Sus scrofa proteasome subunit alpha type-3 (XP_001928025.1)

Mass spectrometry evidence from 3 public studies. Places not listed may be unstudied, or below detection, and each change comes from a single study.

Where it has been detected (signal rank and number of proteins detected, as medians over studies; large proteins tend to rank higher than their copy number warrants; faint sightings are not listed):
  muscle satellite cells | no. 470 of 2700 (1 study)
  heart | no. 720 of 1700 (1 study)
  triceps brachii muscle | no. 550 of 950 (1 study)
  skeletal muscle | no. 780 of 1800 (2 studies, 660 to 910)
  skeletal muscle (thigh) | no. 790 of 1700 (1 study)
  biceps femoris muscle | no. 610 of 910 (1 study)
  skeletal muscle (upper arm) | no. 850 of 1600 (1 study)